**CRYM, Ketimine reductase mu-crystallin, Macaca fascicularis**

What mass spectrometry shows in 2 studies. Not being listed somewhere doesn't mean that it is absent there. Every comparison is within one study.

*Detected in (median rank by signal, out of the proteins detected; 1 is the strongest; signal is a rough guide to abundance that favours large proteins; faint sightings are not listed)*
- cerebral cortex: rank 290 of 5300 (1 study)
- spinal cord: rank 1300 of 5200 (1 study)

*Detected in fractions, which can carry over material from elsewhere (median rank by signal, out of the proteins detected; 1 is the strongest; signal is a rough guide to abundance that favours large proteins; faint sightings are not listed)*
- cerebral cortex, synaptosomes: rank 370 of 7900 (1 study)